Enhancer of filamentation 1 (NEDD9), Homo sapiens [Q14511]

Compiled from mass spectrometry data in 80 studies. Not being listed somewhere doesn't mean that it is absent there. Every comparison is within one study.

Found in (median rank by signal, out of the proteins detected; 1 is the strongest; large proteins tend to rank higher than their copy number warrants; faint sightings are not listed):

iPSC-derived midbrain progenitor cells: no. 1800 of 6700 (1 study)
CD8+ CAR-T cells: no. 2700 of 6400 (1 study)
MNT-1 cells: no. 2200 of 3600 (1 study)
blood neutrophils: no. 2400 of 4000 (5 studies, 1900 to 2800)
neutrophils: no. 2800 of 5000 (1 study)
Huh7 cells: no. 4400 of 11000 (1 study)
glioma stem cells: no. 3600 of 7000 (1 study)
T cells: no. 3200 of 5300 (2 studies, 3000 to 3400)
peripheral blood mononuclear cells: no. 3400 of 5900 (1 study)
MDA-MB-231 cells: no. 4300 of 9500 (2 studies, 2700 to 5900)
CD4+ T cells: no. 3900 of 7700 (2 studies, 3400 to 4400)
OVCAR-8 cells: no. 3700 of 6600 (1 study)
JJN-3 cells: no. 4100 of 8400 (1 study)
MEL202 R625G-DEG cells: no. 4100 of 7900 (1 study)
endothelial colony forming cells: no. 4300 of 8300 (1 study)
HAP1 cells: no. 4300 of 8000 (2 studies, 3900 to 4600)
RC-K8 cells: no. 4200 of 7800 (1 study)
OCI-Ly1 cells: no. 4300 of 7900 (1 study)
iPSC-derived astrocytes (Homo sapiens with JC polyomavirus): no. 4300 of 7600 (1 study)
BE(2)-C cells: no. 4400 of 7400 (1 study)
KCNR cells: no. 4800 of 8700 (1 study)
kidney tubular epithelial cells: no. 5000 of 9200 (1 study)
blood outgrowth endothelial cells: no. 4800 of 8300 (1 study)
AML cells: no. 4300 of 6600 (1 study)
NCI-H2030 cells: no. 4200 of 6200 (1 study)
melanoma cells: no. 4700 of 7400 (1 study)
K029A cells: no. 4500 of 6600 (1 study)
A549 cells: no. 4400 of 6400 (1 study)
A549 cells (Homo sapiens with Simian adenovirus Y25 with Severe acute respiratory syndrome coronavirus 2): no. 4400 of 6400 (1 study)
NCI-H929 cells: no. 5200 of 8500 (1 study)
SH-SY5Y cells: no. 5200 of 8100 (2 studies, 5000 to 5300)
D283 Med cells: no. 5800 of 9600 (1 study)
colon organoids: no. 5100 of 7400 (1 study)
glioblastoma cells: no. 5800 of 8700 (2 studies, 4700 to 6900)

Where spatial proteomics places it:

cytosol: NCI-H1568 cells, NCI-H1975 cells

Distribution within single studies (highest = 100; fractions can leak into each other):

HCC1187 cells 100, HCC1954 cells 88, MCF7 cells 58, HCC1937 cells 51, down to LCC2 cells 20
BT-20 cells 100, HCC1419 cells 71, CAL-51 cells 58, MCF7 cells 58, down to MDA-MB-157 cells 20
MDA-MB-468 cells 100, HCC1599 cells 75, MDA-MB-231 cells 71, HCC2157 cells 65, down to BT-549 cells 29
TALL-104 cells 100, CCRF-HSB-2 cells 62, CCRF-SB cells 57, COG-LL-356h cells 48, down to Jurkat cells 9

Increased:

gefitinib (24 h) vs untreated, both with control siRNA, in human A431 epidermoid carcinoma cells: 1.6x (n=3)
gefitinib (48 h) vs untreated, both with control siRNA, in human A431 epidermoid carcinoma cells: 1.6x (n=3)
gefitinib (24 h) vs untreated, both with BCL6 siRNA, in human A431 epidermoid carcinoma cells: 1.4x (n=3)
gefitinib (48 h) vs untreated, both with BCL6 siRNA, in human A431 epidermoid carcinoma cells: 1.5x (n=3)
differentiated cells vs stem cells, in differentiated epithelial cells of human colon organoids grown in vitro vs stem cells of human colon organoids grown in vitro: 1.7x (n=3)
Torin vs DMSO, in cultured human cells (FamC set): 1.6x (n=4)
embryoid body differentiation vs undifferentiated stem cells, in embryoid bodies differentiated from human H9 embryonic stem cells vs human H9 embryonic stem cells: 4.2x (n=3)
embryoid body differentiation vs undifferentiated stem cells, in embryoid bodies differentiated from human HS980 embryonic stem cells vs human HS980 embryonic stem cells: 2.9x (n=3)
YRDC knockdown vs control knockdown, both in high threonine medium, in human GSC456 glioblastoma stem cells: 1.5x (n=4)
MG132 (from 2 h after infection) vs no MG132, in vaccinia virus infection at 12 h, in human HFFF-TERT fibroblasts: 1.4x (n=3)
6 h (S phase) vs 0 h after release from palbociclib arrest, in human hTERT-RPE-1 cells synchronised with palbociclib: 1.3x (n=2)
replicative senescence vs proliferative, in human IMR90 lung fibroblasts: 1.6x (n=4)
apical-out suspension culture vs Matrigel culture, both in differentiation medium for 6 days, in human jejunal enteroids derived from adult stem cells: quantified only in Apical-out enteroids (n=4)
TGFb vs serum-free medium alone, in human LX2 hepatic stellate cells: 2.1x (n=3)
stimulation (anti-CD3/CD28, IL-12, IL-18, 18 h) vs IL-2 only, in IL-2 expanded human MAIT cells isolated from blood and cultured: 1.5x (n=4)
IFN-γ (24 h) vs no IFN-γ, both with PTP4A1 siRNA, in human NCI-H1944 lung adenocarcinoma cells: 2x (n=3)
IFN-γ (48 h) vs no IFN-γ, both with PTP4A1 siRNA, in human NCI-H1944 lung adenocarcinoma cells: 2.2x (n=3)
DOT1L inhibitor plus EZH2 inhibitor vs DMSO, in human OCI-Ly8 diffuse large B cell lymphoma cells: 1.7x (n=4)
signet ring carcinoma cells vs non-cancerous epithelial cells, in laser-microdissected cells from formalin-fixed prostate tissue of a patient with signet ring cell carcinoma: quantified only in signet ring cells (n=3)
CTCF degradation by IAA (48 h) vs untreated, in human SEM B-cell acute lymphoblastic leukemia cells carrying an auxin-inducible degron on CTCF: 1.3x (n=3)
10 µM TBBPS vs DMSO (8 days), in in vitro differentiated human SGBS adipocytes: 2.1x (n=4)
10 µM TCBPS vs DMSO (8 days), in in vitro differentiated human SGBS adipocytes: 2.5x (n=4)
hypoxia vs normoxia, both at pH 6.4, in human SW1222 colorectal cancer cells: 2.6x (n=3)
acidic pH 6.4 vs pH 7.4, both in hypoxia, in human SW1222 colorectal cancer cells: 1.9x (n=3)

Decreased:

SARS-CoV-2 infection (24 h) vs uninfected, in human A549-ACE2 cells: 1.6x (n=2)
adrenocortical tumour vs normal adrenal tissue, in adrenal gland tissue from children: 1.9x (n=32)
EBV infection (2 days) vs uninfected, in primary B cells isolated from human peripheral blood and cultured: 1.6x (n=3)
EBV infection (4 days) vs uninfected, in primary B cells isolated from human peripheral blood and cultured: 1.6x (n=3)
EBV infection (7 days) vs uninfected, in primary B cells isolated from human peripheral blood and cultured: 1.5x (n=3)
Torin plus ATR inhibitor vs Torin alone, in cultured human cells (FamC set): 1.8x (n=4)
PNPLA3-I148M vs wild-type PNPLA3, both treated with oleic acid for 16 h, in human Hep3B hepatoma cells with endogenous PNPLA3 (HiBiT-tagged): 1.4x (n=8)
erdafitinib-resistant vs parental, in human JMSU1 bladder cancer cells: quantified only in parental (n=3)
pitavastatin plus GGPP vs pitavastatin alone, in BRAF-inhibitor resistant cells, in human K029A melanoma cells: 1.6x (n=3)
A-83-01 vs no inhibitor, both with TGFb, in human LX2 hepatic stellate cells: 3.2x (n=3)
25% cell-free amniotic fluid vs none, both with TGFb, in human LX2 hepatic stellate cells: 3.2x (n=3)
WEHI-092 (10 µM, 24 h) vs DMSO, in human MDA-MB-231 breast cancer cells: 2.1x (n=5)
WEHI-092 (6 h) vs DMSO, in human MDA-MB-231 breast cancer cells: 2.5x (n=5)
WEHI-092 (24 h) vs DMSO, in human MDA-MB-231 breast cancer cells: 2.1x (n=5)
BCL2 inhibitor (72 h) vs DMSO, in human high-grade serous ovarian cancer cells: quantified only in DMSO (n=3)
JWJ-01-306 (5 days) vs DMSO, in human pancreatic ductal adenocarcinoma cells: 1.5x (n=3)
10 µM TBBPA vs DMSO (8 days), in in vitro differentiated human SGBS adipocytes: quantified only in DMSO 8 days (n=4)
differentiation for 10 days vs undifferentiated, wild type, in human SH-SY5Y neuroblastoma cells: 1.9x (n=3)
TBXT-inhibiting DARPin D4 vs control DARPin E3_5, both with non-targeting sgRNA, in human UM-Chor1 chordoma cells expressing Cas9: quantified only in control (n=3)
TBXT-inhibiting DARPin D4 vs control DARPin E3_5, both with IGFBP3 knockout, in human UM-Chor1 chordoma cells expressing Cas9: quantified only in IGFBP3 KO (n=3)
1 nM R1881 for 14 h vs DMSO, in human VCaP prostate cancer cells after 2 days in hormone-deprived medium: 1.7x (n=3)
1 nM R1881 for 28 h vs DMSO, in human VCaP prostate cancer cells after 2 days in hormone-deprived medium: 1.8x (n=3)
reconditioning with whole blood vs decellularized, in tissue-engineered human veins: 1.7x (n=15)

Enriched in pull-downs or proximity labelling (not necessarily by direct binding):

UltraID-MALT1 wild type vs UltraID-P2A-MALT1 control, in streptavidin pull-downs of biotin-labelled proteins from MALT1-knockout Jurkat cells reconstituted with UltraID constructs: quantified only in UltraID-MALT1 wt (n=3)
BirA-YAP pull-down vs BirA empty, in streptavidin BioID pull-downs from human LX-2 hepatic stellate cells: quantified only in BirA-YAP (n=3)

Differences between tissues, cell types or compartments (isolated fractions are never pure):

blood outgrowth endothelial cells vs umbilical vein endothelial cells, both untreated, in Homo sapiens: 4.5x higher (n=3)
nucleus vs cytosol, resting cells, in Homo sapiens CD4+ T cells: 2.3x lower (n=3)

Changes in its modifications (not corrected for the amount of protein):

S296 phosphorylation (Q14511): additional 10% serum (10 min) vs untreated, in human SU-DHL-4 cells: 8.2x lower (n=4)
S395 phosphorylation (Q14511): 30 min anti-IgM stimulation vs unstimulated, both with DMSO solvent, in human BL-2 Burkitt lymphoma cells: 1.5x lower (n=2)
Y166 phosphorylation (Q14511): osimertinib-resistant AZR3 vs sensitive parental, both DMSO-treated, in human H1975 lung adenocarcinoma cells: 2.4x higher (n=3)
Y166 phosphorylation (Q14511): osimertinib-resistant AZR4 vs sensitive parental, both DMSO-treated, in human H1975 lung adenocarcinoma cells: 2x higher (n=3)
Y166 phosphotyrosine (Q14511): pirtobrutinib vs DMSO in wild-type BTK cells, in human TMD8 lymphoma cells expressing BTK: 1.9x higher (n=2)
Y166 phosphotyrosine (Q14511): pirtobrutinib vs DMSO in BTK L528W cells, in human TMD8 lymphoma cells expressing BTK: 1.6x higher (n=3)
Y166 tyrosine phosphorylation (Q14511): 3-IB-PP1 (120 min) vs DMSO, in human TMD8 B-cell lymphoma cells expressing analog-sensitive CSK-T266G: 2.6x lower (n=2)
Y214 phosphorylation (Q14511): 10% serum (10 min) vs untreated, in human DLD-1 cells: 2.2x lower (n=4)
Y214 tyrosine phosphorylation (Q14511): 3-IB-PP1 (120 min) vs DMSO, in human TMD8 B-cell lymphoma cells expressing analog-sensitive CSK-T266G: 1.8x lower (n=2)
Y241 phosphorylation (Q14511): brigatinib (2.5 µM, 24 h) vs untreated, in human OVCAR-8 ovarian cancer cells: 1.5x lower (n=3)
Y317 tyrosine phosphorylation (Q14511): 3-IB-PP1 (15 min) vs DMSO, in human TMD8 B-cell lymphoma cells expressing analog-sensitive CSK-T266G: 1.7x lower (n=2)
Y317 tyrosine phosphorylation (Q14511): 3-IB-PP1 (120 min) vs DMSO, in human TMD8 B-cell lymphoma cells expressing analog-sensitive CSK-T266G: 1.8x lower (n=2)
Y345 phosphorylation (Q14511): osimertinib-resistant AZR3 vs sensitive parental, both DMSO-treated, in human H1975 lung adenocarcinoma cells: 1.8x higher (n=3)
Y345 phosphorylation (Q14511): imatinib-resistant ImR vs parental K562, both drug-free, in human K562 chronic myeloid leukemia cells and their imatinib-resistant derivative ImR: 2.3x higher (n=4)
Y345 phosphorylation (Q14511): brigatinib (2.5 µM, 1 h) vs untreated, in human OVCAR-8 ovarian cancer cells: 1.8x higher (n=3)
Y345 phosphorylation (Q14511): brigatinib (2.5 µM, 24 h) vs untreated, in human OVCAR-8 ovarian cancer cells: 1.9x higher (n=3)
Y345 tyrosine phosphorylation (Q14511): 3-IB-PP1 (120 min) vs DMSO, in human TMD8 B-cell lymphoma cells expressing analog-sensitive CSK-T266G: 1.5x lower (n=2)
Y629 phosphorylation (Q14511): brigatinib (2.5 µM, 1 h) vs untreated, in human OVCAR-8 ovarian cancer cells: 2.1x lower (n=3)
Y629 phosphorylation (Q14511): brigatinib (2.5 µM, 24 h) vs untreated, in human OVCAR-8 ovarian cancer cells: 2.3x lower (n=3)
Y92 tyrosine phosphorylation (Q14511): 3-IB-PP1 (120 min) vs DMSO, in human TMD8 B-cell lymphoma cells expressing analog-sensitive CSK-T266G: 1.6x lower (n=2)